# B4DHQ3 (Phosphoserine aminotransferase) in Homo sapiens

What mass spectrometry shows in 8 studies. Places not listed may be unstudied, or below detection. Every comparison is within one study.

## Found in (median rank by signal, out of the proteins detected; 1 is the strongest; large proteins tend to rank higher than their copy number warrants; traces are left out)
- coronary artery smooth muscle cells | rank 190 of 3600 (2 studies, 180 to 200)
- T2 cells | rank 290 of 4700 (1 study)
- liver microtissues | rank 240 of 1300 (1 study)
- gingival fibroblasts (Homo sapiens with Human alphaherpesvirus 1) | rank 1500 of 5200 (1 study)
- hTERT-BJ-5ta fibroblasts | rank 1100 of 2300 (1 study)
- craniopharyngioma | rank 3000 of 5300 (1 study)

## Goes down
- primary human coronary artery smooth muscle cells; osteogenic medium vs normal medium, day 14: 6.6x (n=3)
- human induced pluripotent stem cells undergoing hepatogenic differentiation; day 12 of hepatogenic differentiation vs day 0 undifferentiated: 2.7x (n=4)
- human induced pluripotent stem cells undergoing hepatogenic differentiation; day 20 of HC3X differentiation vs day 0 undifferentiated: 5.4x (n=4)